== NCU08040 – NEDD8-activating enzyme E1 regulatory subunit, Neurospora crassa ==

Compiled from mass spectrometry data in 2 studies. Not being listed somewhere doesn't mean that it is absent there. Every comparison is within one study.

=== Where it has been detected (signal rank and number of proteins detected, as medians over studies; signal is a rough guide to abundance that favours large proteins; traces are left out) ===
* conidia  rank 1200 of 3600 (1 study)
* cultured cells  rank 1600 of 3600 (1 study)
* mycelium  rank 1900 of 3600 (1 study)